## OGDH 2-oxoglutarate dehydrogenase complex component E1 in Equus caballus [A0A9L0RI99]

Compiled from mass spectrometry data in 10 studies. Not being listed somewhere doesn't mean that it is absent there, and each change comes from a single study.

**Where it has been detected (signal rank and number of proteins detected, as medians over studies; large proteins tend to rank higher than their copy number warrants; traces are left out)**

• right ventricle | rank 14 of 4600 (1 study)
• right atrium | rank 53 of 3900 (2 studies, 15 to 91)
• left ventricle | rank 52 of 3600 (2 studies, 16 to 87)
• left atrium | rank 99 of 3100 (3 studies, 17 to 100)
• sperm | rank 110 of 190 (2 studies, 97 to 120)
• yolk sac fluid | rank 200 of 660 (1 study)
• common digital extensor tendon | rank 740 of 3800 (1 study)
• deep digital flexor tendon | rank 760 of 3900 (1 study)
• superficial digital flexor tendon | rank 1000 of 4600 (1 study)
• endometrium | rank 990 of 2000 (1 study)
• myofibroblasts | rank 1300 of 3200 (1 study)
• articular cartilage | rank 2100 of 3000 (1 study)